## RPS2, Small ribosomal subunit protein uS5 in Felis catus [A0ABI7WAC1]

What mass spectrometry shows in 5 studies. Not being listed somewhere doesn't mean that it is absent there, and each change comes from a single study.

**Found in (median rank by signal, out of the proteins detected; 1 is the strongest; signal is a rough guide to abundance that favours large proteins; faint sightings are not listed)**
- connective tissue [rank 20 of 1800 (1 study)]
- blood serum [rank 330 of 1600 (1 study)]
- renal medulla [rank 460 of 2400 (1 study)]
- skeletal muscle [rank 490 of 2100 (1 study)]
- renal cortex [rank 610 of 2600 (1 study)]
- oocytes [rank 820 of 3200 (1 study)]
- brain [rank 910 of 1300 (1 study)]